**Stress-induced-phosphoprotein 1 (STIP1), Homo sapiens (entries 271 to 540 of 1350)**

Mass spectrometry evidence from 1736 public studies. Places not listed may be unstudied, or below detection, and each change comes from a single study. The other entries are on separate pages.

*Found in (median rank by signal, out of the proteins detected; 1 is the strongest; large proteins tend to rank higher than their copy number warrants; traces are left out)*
• bone marrow mesenchymal stem cells  #120 of 4000 (3 studies, 53 to 700)
• MNT-1 cells  #140 of 5800 (2 studies)
• U2OS cells  #130 of 4800 (20 studies, middle half 72 to 160)
• SH-SY5Y cells  #160 of 7100 (16 studies, middle half 62 to 270)
• AC16 cells  #150 of 6500 (2 studies, 130 to 170)
• SUIT-2 cells  #88 of 2300 (2 studies, 84 to 93)
• nasal mucosa  #120 of 4000 (1 study)
• PL45 cells  #93 of 2500 (1 study)
• KYSE-270 cells  #170 of 8300 (1 study)
• SGBS preadipocytes  #96 of 2600 (1 study)
• choroid plexus organoids  #150 of 6300 (1 study)
• SK-MEL-2 cells  #150 of 6600 (1 study)
• VL-17A cells  #150 of 6100 (1 study)
• HPB-ALL cells  #110 of 3200 (1 study)
• Hs 766T cells  #93 of 2400 (2 studies, 90 to 96)
• NT2 cells  #150 of 6100 (2 studies, 130 to 160)
• hESC-derived organoids  #160 of 7200 (1 study)
• germinal vesicle oocytes  #150 of 6000 (1 study)
• oral squamous cell carcinoma  #130 of 4600 (1 study)
• Capan-2 cells  #95 of 2400 (3 studies, 93 to 120)
• SCC13 cells  #130 of 4400 (1 study)
• HPAF-II cells  #100 of 2700 (3 studies, 75 to 160)
• neural stem cell spheroids  #100 of 2600 (1 study)
• MelJuSo cells  #140 of 5000 (2 studies, 130 to 150)
• HPNE cells  #140 of 4900 (1 study)
• RD cells  #170 of 7700 (2 studies, 160 to 190)
• KURAMOCHI cells  #140 of 5100 (1 study)
• OPM-2 cells  #180 of 8100 (1 study)
• cartilage chondrocytes  #110 of 3100 (1 study)
• thymus  #110 of 3100 (1 study)
• HFFF-TERT fibroblasts (Homo sapiens with human cytomegalovirus)  #150 of 5800 (1 study)
• HEK293 cells  #150 of 5300 (54 studies, middle half 100 to 190)
• iPSC-derived macrophages  #140 of 4500 (4 studies, 91 to 240)
• umbilical cord blood  #95 of 2200 (1 study)
• LNCaP cells  #140 of 5000 (8 studies, middle half 96 to 220)
• 2-cell embryo  #160 of 6100 (1 study)
• hematopoietic stem cells  #120 of 3500 (1 study)
• dermal lymphatic endothelial cells  #140 of 4600 (1 study)
• ECRF24 cells  #120 of 3300 (1 study)
• Ishikawa cells  #150 of 5400 (2 studies, 52 to 250)
• MCF7-TR cells  #74 of 1300 (1 study)
• DU145 cells  #160 of 6200 (2 studies, 140 to 190)
• LP-1 cells  #190 of 8100 (1 study)
• ALL-SIL cells  #120 of 3300 (1 study)
• prostate cancer organoids  #180 of 7100 (1 study)
• QBI-293 cells  #180 of 7000 (1 study)
• H226 cells  #120 of 3100 (1 study)
• premotor cortex  #130 of 3700 (1 study)
• BJ-5ta cells  #170 of 6400 (1 study)
• enteroids  #170 of 6300 (1 study)
• mature monocyte-derived dendritic cells (Homo sapiens with human herpesvirus 2)  #130 of 3800 (1 study)
• MV4-11 cells  #170 of 6700 (5 studies, 76 to 280)
• hTERT RPE-1 cells  #180 of 7100 (3 studies, 100 to 210)
• Ramos cells  #140 of 4500 (5 studies, 120 to 280)
• HCC1937 cells  #140 of 4100 (1 study)
• PEER cells  #120 of 3400 (1 study)
• SW48 cells  #120 of 3400 (1 study)
• HepAD38 cells  #140 of 4400 (1 study)
• MKN cells  #100 of 2200 (1 study)
• HSB-2 cells  #120 of 3300 (1 study)
• A673 cells  #170 of 5900 (2 studies, 120 to 210)
• lymphoblastoid cells  #130 of 3600 (2 studies, 94 to 170)
• bronchial epithelial cells (Homo sapiens with Severe acute respiratory syndrome-related coronavirus)  #160 of 5400 (1 study)
• HMC3 cells  #200 of 8100 (2 studies, 190 to 200)
• T-REx-293 cells  #180 of 7100 (2 studies, 160 to 210)
• A-498 cells  #160 of 5300 (2 studies, 110 to 220)
• Caco-2 cells  #150 of 4500 (7 studies, 35 to 320)
• HPAC cells  #110 of 2400 (3 studies, 110 to 130)
• NCI-H660 cells  #220 of 9500 (1 study)
• NCM460 cells  #82 of 1300 (1 study)
• Huh-7 Lunet cells  #120 of 2700 (1 study)
• uterine fluid  #110 of 2400 (1 study)
• mesangial cells  #180 of 6800 (1 study)
• H441 cells  #200 of 7600 (3 studies, 76 to 370)
• breast cell lines  #110 of 2300 (1 study)
• reticulocytes  #77 of 1200 (1 study)
• NUGC cells  #110 of 2200 (1 study)
• bladder cancer cell lines  #160 of 4900 (1 study)
• LOUCY cells  #140 of 3600 (1 study)
• OSU-CLL cells  #66 of 840 (1 study)
• CD4+ T cells  #160 of 5200 (4 studies, 56 to 1000)
• synovial membrane  #190 of 7000 (1 study)
• UM-UC-3 cells  #150 of 4100 (2 studies, 74 to 220)
• synovial fibroblasts  #150 of 4100 (2 studies, 50 to 240)
• PANC-1 and stellate cell co-culture  #110 of 2200 (1 study)
• cholangiocytes  #200 of 7500 (1 study)
• melanoma  #200 of 7300 (3 studies, 110 to 680)
• BPH1 cells  #92 of 1600 (1 study)
• bronchial epithelial cells (Homo sapiens with Severe acute respiratory syndrome coronavirus 2)  #170 of 5400 (1 study)
• maternal-fetal contact region  #81 of 1200 (1 study)
• SK-N-BE(2) cells  #190 of 6600 (2 studies, 93 to 280)
• colorectal cancer organoids  #160 of 4600 (4 studies, 45 to 260)
• LM3 cells  #170 of 5300 (1 study)
• OCI-AML3 cells  #170 of 5100 (2 studies, 71 to 260)
• ACH-3P cells  #120 of 2600 (1 study)
• AMO-1 cells  #150 of 3900 (2 studies, 53 to 240)
• pancreatic cancer cells  #190 of 6300 (3 studies, 180 to 210)
• THP-1 cells  #160 of 4400 (19 studies, middle half 100 to 180)
• JSQ-3 cells  #140 of 3300 (1 study)
• mature monocyte-derived dendritic cells (Homo sapiens with human herpesvirus 1)  #150 of 3800 (1 study)
• imBMEP-A cells  #140 of 3500 (1 study)
• iPSC-derived dopaminergic neurons  #230 of 8800 (1 study)
• THP-1 cells (Homo sapiens with Semliki Forest virus)  #170 of 4900 (1 study)
• pluripotent stem cells  #190 of 5600 (1 study)
• SU-DIPGXIII cells  #130 of 2600 (1 study)
• iPSC-derived midbrain progenitor cells  #200 of 6700 (1 study)
• PC-3 and PC-3M cells  #130 of 2600 (1 study)
• DKFZ-BT40 cells  #190 of 5600 (1 study)
• kidney endothelial cells  #230 of 8500 (1 study)
• SK-MEL-28 cells  #210 of 7000 (2 studies, 96 to 320)
• monocyte-derived mature dendritic cells (Homo sapiens with Human alphaherpesvirus 2)  #160 of 3900 (1 study)
• brain microvascular endothelial cells  #180 of 4900 (5 studies, 170 to 210)
• 3D bone model  #150 of 3300 (1 study)
• KM12 cells  #190 of 5500 (2 studies, 160 to 220)
• coronary artery endothelial cells  #160 of 3900 (4 studies, 55 to 300)
• astrocytes  #160 of 4000 (3 studies, 120 to 180)
• DKFZ-BT66 cells  #190 of 5700 (1 study)
• aortic endothelial cells  #200 of 6100 (2 studies, 130 to 270)
• iPSC-derived endothelial cells  #210 of 6700 (1 study)
• VM-Cub-1 cells  #130 of 2400 (1 study)
• HD-MB03 cells  #170 of 4300 (2 studies, 160 to 180)
• stem cell-derived cardiomyocyte aggregates  #160 of 4000 (1 study)
• granulosa cells  #160 of 4000 (4 studies, 110 to 200)
• MO3.13 cells  #110 of 1800 (4 studies, 54 to 240)
• SK-N-SH cells (Homo sapiens with West Nile virus)  #150 of 3200 (1 study)
• lung endothelial cells  #240 of 8500 (1 study)
• iPSC-derived neurons  #210 of 6800 (6 studies, 140 to 280)
• pleura  #190 of 5500 (1 study)
• HaCaT cells  #120 of 2300 (10 studies, middle half 88 to 210)
• monocyte-derived mature dendritic cells (Homo sapiens with Human alphaherpesvirus 1)  #160 of 3900 (1 study)
• naive T cells  #190 of 5400 (1 study)
• endothelial colony forming cells  #240 of 8300 (1 study)
• SK-N-SH cells (Homo sapiens with Japanese encephalitis virus)  #150 of 3200 (1 study)
• LNCaP AI cells  #220 of 6700 (1 study)
• iPSC-derived cardiomyocyte differentiation culture  #170 of 4400 (1 study)
• C-33 A cells  #97 of 1400 (1 study)
• pancreatic ductal adenocarcinoma cells  #100 of 1400 (1 study)
• brainstem organoids  #140 of 3000 (1 study)
• A549-ACE2 cells (Homo sapiens with Severe acute respiratory syndrome-related coronavirus)  #200 of 5700 (1 study)
• hCMEC/D3 cells  #200 of 5500 (2 studies, 180 to 220)
• HCA2 fibroblasts  #120 of 2000 (1 study)
• MFM223 and MDA-MB-231 cells  #220 of 6900 (1 study)
• endometrial organoids  #88 of 1100 (1 study)
• H460 cells  #190 of 4800 (2 studies, 150 to 220)
• SK-N-SH cells  #160 of 3300 (1 study)
• Flp-In T-REx 293 cells  #250 of 8300 (1 study)
• 2102Ep cells  #150 of 3200 (1 study)
• PSN1 cells  #260 of 8900 (1 study)
• JHOC-5 cells  #230 of 6900 (2 studies, 110 to 350)
• mesenchymal stem cells  #190 of 4800 (4 studies, 72 to 1500)
• iPSC-derived microglia  #190 of 4800 (4 studies, 93 to 260)
• myoblasts (Homo sapiens with Zika virus)  #160 of 3300 (1 study)
• Huh7 cells  #220 of 6500 (14 studies, middle half 160 to 380)
• ERα-CALUX cells  #190 of 4700 (1 study)
• Patu-T cells  #150 of 2800 (1 study)
• brain endothelial cells  #260 of 8500 (1 study)
• Hs68 cells  #95 of 1200 (1 study)
• bone marrow stromal stem cells  #170 of 3700 (1 study)
• double-positive cells  #210 of 5800 (1 study)
• HCCLM3 cells  #220 of 5800 (1 study)
• iPSC-derived cardiac cells  #230 of 6800 (1 study)
• patient-derived glioblastoma cells  #180 of 4100 (1 study)
• cardiac endothelial cells  #260 of 8400 (1 study)
• iPSC-derived cortical neurons  #210 of 5500 (2 studies, 160 to 260)
• HPDE cells  #140 of 2500 (1 study)
• Merkel cell carcinoma xenograft tumor (Homo sapiens with Mus musculus)  #300 of 11000 (1 study)
• NCH82 cells  #150 of 2600 (1 study)
• peripheral blood leukocytes  #180 of 4100 (1 study)
• NCI-H2030 cells  #220 of 5600 (2 studies, 160 to 270)
• cancer-associated fibroblasts  #240 of 6700 (2 studies, 150 to 320)
• OVCAR-3 cells  #250 of 7300 (3 studies, 160 to 250)
• entorhinal cortex  #200 of 4800 (1 study)
• neuroepithelial stem cells  #160 of 3200 (1 study)
• intrahepatic cholangiocarcinoma cell lines  #150 of 2700 (1 study)
• IMR-32 cells  #160 of 3200 (1 study)
• CFPAC-1 cells  #140 of 2200 (2 studies, 130 to 150)
• pancreatic stroma  #130 of 2000 (1 study)
• monocyte-derived dendritic cells  #140 of 2100 (1 study)
• embryonic stem cells  #250 of 7100 (6 studies, 19 to 580)
• MKL-1 cells (Homo sapiens with Merkel cell polyomavirus)  #190 of 3900 (1 study)
• HepG2 cells  #230 of 5800 (21 studies, middle half 130 to 290)
• tumor pericytes  #220 of 5600 (1 study)
• TIG-3 cells  #240 of 6700 (1 study)
• iPSC-derived midbrain dopaminergic neurons  #250 of 6800 (2 studies, 170 to 320)
• BT-20 cells  #230 of 6000 (2 studies, 94 to 370)
• bone marrow plasma cells  #210 of 4900 (2 studies, 74 to 350)
• HGEK-16 gingival keratinocytes (Homo sapiens with Aggregatibacter actinomycetemcomitans)  #170 of 3300 (1 study)
• limbal epithelial stem cells  #190 of 4100 (1 study)
• MRC-5 cells  #180 of 3500 (3 studies, 76 to 500)
• UMRC-2 cells  #150 of 2400 (1 study)
• metastatic tumor  #140 of 2100 (1 study)
• Huh1 cells  #230 of 5900 (2 studies, 220 to 240)
• ovarian tumor  #260 of 7300 (3 studies, 160 to 290)
• red blood cells  #68 of 490 (9 studies, middle half 51 to 100)
• acute myeloid leukemia cells  #200 of 4300 (1 study)
• iPSC-derived cardiomyocytes  #210 of 4600 (8 studies, middle half 160 to 400)
• H4 neuroglioma cells  #180 of 3500 (1 study)
• Burkitt lymphoma tumor  #220 of 4900 (1 study)
• bone marrow leukemic blasts  #140 of 2200 (1 study)
• spleen  #180 of 3200 (1 study)
• lentoid bodies  #290 of 8700 (1 study)
• MOLM-13 cells  #220 of 4800 (4 studies, 88 to 280)
• meibomian gland carcinoma cells  #190 of 3800 (1 study)
• HMy2.C1R cells  #280 of 7700 (1 study)
• RPTEC/TERT1 cells  #180 of 3300 (2 studies, 140 to 220)
• ARPE-19 cells  #260 of 6600 (2 studies, 150 to 360)
• OMM2.3 cells  #180 of 3300 (1 study)
• HGEK-16 gingival keratinocytes (Homo sapiens with Aggregatibacter aphrophilus)  #180 of 3300 (1 study)
• CD8+ T cells  #160 of 2400 (4 studies, 130 to 260)
• neurons  #240 of 5800 (1 study)
• dental pulp stem cells  #210 of 4400 (1 study)
• ACHN cells  #190 of 3400 (1 study)
• T cells  #200 of 3700 (7 studies, 63 to 340)
• hippocampal graft (Homo sapiens with Mus musculus)  #280 of 7600 (1 study)
• memory T cells  #240 of 5500 (1 study)
• monocyte-derived mature dendritic cells  #200 of 3900 (1 study)
• ovarian carcinoma  #220 of 4400 (1 study)
• fibroblasts (Homo sapiens with Human betaherpesvirus 5)  #270 of 6900 (1 study)
• HFE cells  #140 of 1700 (1 study)
• MDA-MB-415 cells  #210 of 4000 (1 study)
• HL-60 cells  #200 of 3800 (5 studies, 100 to 350)
• A431 cells  #260 of 6200 (4 studies, 120 to 390)
• RERF-LC-KJ cells  #190 of 3300 (1 study)
• HGEK-16 gingival keratinocytes (Homo sapiens with Aggregatibacter aphrophilus with Aggregatibacter actinomycetemcomitans)  #190 of 3300 (1 study)
• liver sinusoidal endothelial cells  #280 of 6800 (1 study)
• nasal epithelium ALI culture  #220 of 4300 (1 study)
• valve interstitial cells  #290 of 7600 (1 study)
• CD4+ CAR-T cells  #240 of 5100 (1 study)
• HUVEC  #260 of 6000 (7 studies, 74 to 320)
• blastocyst  #260 of 5800 (1 study)
• HFF-1 cells (Homo sapiens with Human betaherpesvirus 5)  #240 of 5100 (1 study)
• MAST109 cells  #320 of 8700 (1 study)
• right atrium  #250 of 5200 (2 studies, 160 to 330)
• H4 cells  #240 of 5100 (1 study)
• SiHa cells  #130 of 1400 (1 study)
• umbilical vein endothelial cells  #220 of 4100 (6 studies, 86 to 320)
• peripheral blood leukemia cells  #260 of 5600 (3 studies, 220 to 310)
• prefrontal cortex  #140 of 1600 (3 studies, 130 to 340)
• SCC61 cells  #200 of 3300 (1 study)
• liver endothelial cells  #320 of 8400 (1 study)
• SCaBER cells  #250 of 5400 (1 study)
• nasal epithelium ALI culture (Homo sapiens with Severe acute respiratory syndrome coronavirus 2)  #230 of 4300 (1 study)
• diffuse intrinsic pontine glioma cells  #180 of 2600 (1 study)
• H1975 cells  #190 of 3000 (1 study)
• pancreatic islets  #240 of 4700 (3 studies, 150 to 260)
• SUIT-2.028 cells  #150 of 1700 (1 study)
• metastatic pancreatic ductal adenocarcinoma tumor  #300 of 7000 (1 study)
• mature monocyte-derived dendritic cells  #220 of 3800 (1 study)
• HBEC3-KT cells  #240 of 4600 (1 study)
• cortical neurons  #170 of 2200 (1 study)
• HSMM-C3 cells  #230 of 4100 (1 study)
• endometrium  #230 of 4000 (1 study)
• bone marrow stromal cells  #190 of 2800 (2 studies, 130 to 260)
• CD34+ bone marrow cells  #230 of 4100 (1 study)
• ventricular zone  #190 of 2600 (1 study)
• lung microvascular endothelial cells  #250 of 4600 (1 study)
• RPE1 cells  #200 of 3000 (5 studies, 140 to 330)
• HEL cells  #270 of 5500 (1 study)
• blood outgrowth endothelial cells  #340 of 8300 (1 study)
• frontal lobe  #200 of 3000 (1 study)
• brain  #250 of 4500 (4 studies, 200 to 340)
• SW1463 cells  #350 of 8600 (1 study)
• cultured breast cell line  #310 of 6900 (1 study)
• fibroblasts  #280 of 5700 (6 studies, 99 to 540)
• pancreatic stellate cells  #190 of 2600 (2 studies, 150 to 240)
• adipocytes  #230 of 3700 (2 studies, 180 to 280)
• naive B cells  #220 of 3300 (2 studies, 150 to 280)
• 786-O cells  #170 of 1900 (2 studies, 140 to 190)
• blood platelets  #170 of 1900 (3 studies, 100 to 190)
• WaGa cells (Homo sapiens with Merkel cell polyomavirus)  #250 of 4200 (1 study)